**GLYMA_09G231200 (BAG domain-containing protein), Glycine max [A0A0R4J460]**

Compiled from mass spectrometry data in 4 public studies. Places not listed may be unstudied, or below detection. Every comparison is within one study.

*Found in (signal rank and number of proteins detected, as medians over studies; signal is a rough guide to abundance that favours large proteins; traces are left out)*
• miso (microbial community with Glycine max) | no. 190 of 1200 (1 study)
• radicle | no. 360 of 3100 (1 study)
• tempeh (microbial community with Glycine max) | no. 260 of 1100 (1 study)
• tofu | no. 380 of 1300 (1 study)
• leaf | no. 1200 of 7200 (1 study)
• root | no. 1900 of 5500 (1 study)